## small glutamine-rich tetratricopeptide repeat protein, putative (Tb927.6.4000), Trypanosoma brucei

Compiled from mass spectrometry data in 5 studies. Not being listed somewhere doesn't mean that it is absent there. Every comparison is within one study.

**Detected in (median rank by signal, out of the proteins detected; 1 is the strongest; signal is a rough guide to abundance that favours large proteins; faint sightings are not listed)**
bloodstream form — no. 450 of 3900 (1 study)
cultured cells — no. 470 of 3700 (4 studies, 350 to 530)

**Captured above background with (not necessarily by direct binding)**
CARP3-BirA* proximity labelling vs control, in streptavidin pull-downs from Trypanosoma brucei bloodstream forms: 83x (n=3)